Chlorocebus sabaeus FAM32A (Family with sequence similarity 32 member A) [A0A0D9R0E0]

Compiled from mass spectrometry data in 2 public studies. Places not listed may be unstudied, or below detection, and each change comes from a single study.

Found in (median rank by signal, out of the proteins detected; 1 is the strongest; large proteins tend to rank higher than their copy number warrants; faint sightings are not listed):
- COS-7 cells  #2400 of 7900 (1 study)
- Vero E6 cells  #3100 of 6100 (1 study)
- Vero E6 cells (Chlorocebus sabaeus with Severe acute respiratory syndrome coronavirus 2)  #4300 of 6100 (1 study)

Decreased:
- Vero E6 African green monkey kidney cells | SARS-CoV-2 infection (24 h) vs mock | 1.8× (n=3)